Glucuronolactone

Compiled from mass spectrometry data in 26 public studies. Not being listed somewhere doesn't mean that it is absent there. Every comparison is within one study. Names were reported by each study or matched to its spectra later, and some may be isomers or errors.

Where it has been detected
- urine (Homo sapiens)	3 studies
- liver (Mus musculus)	3 studies
- feces (Homo sapiens)	2 studies
- leaf (Brassica nigra)	1 study
- L1 larva (Caenorhabditis elegans)	1 study
- cultured cells (Candida albicans)	1 study
- larva (Danio rerio)	1 study
- colonized wood (Exidia glandulosa with Fagus sylvatica)	1 study
- pancreas (Homo sapiens)	1 study
- blood serum (Homo sapiens)	1 study
- HOG cells (Homo sapiens)	1 study
- blood (Homo sapiens)	1 study
- blood plasma (Homo sapiens)	1 study
- neutrophils (Homo sapiens)	1 study
- amniotic fluid (Homo sapiens)	1 study
- CAR-T cells (Homo sapiens)	1 study
- IMR-90 cells (Homo sapiens)	1 study
- blood plasma (Mus musculus)	1 study
- microglia (Mus musculus)	1 study
- feces (Mus musculus)	1 study
- leaf (Populus tremula x Populus tremuloides)	1 study

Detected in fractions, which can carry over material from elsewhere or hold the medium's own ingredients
- egg, polar extract (Apis mellifera)	1 study

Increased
- Crohn's disease vs healthy controls — human feces — 1.7× (n=27)
- high-fat diet vs normal chow diet — liver of adult male and female C57BL/6J mice — 1.7× (n=39)

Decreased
- BAY 2402234 vs DMSO, in empty-vector cells — human HOG oligodendroglioma cells expressing empty vector — 2.3× (n=8)
- BAY 2402234 vs DMSO, in IDH1 R132H cells — human HOG oligodendroglioma cells expressing IDH1 R132H — 2.2× (n=8)
- 2.0% PEG6000 vs no PEG6000 in wild type — leaves of in vitro cultured hybrid aspen T89 shoots — 1.8× (n=5)
- methyl jasmonate vs mock-sprayed control — leaves of 4-week-old Brassica nigra plants — 2.1× (n=10)
- Cox10 knockout vs Cox10 floxed control — liver of adult mice with AAV-mediated hepatocyte Cox10 deletion or floxed controls — 3× (n=5)
- high-fat diet with 1.5% BHA vs high-fat diet alone — liver of adult male and female C57BL/6J mice — 1.6× (n=14)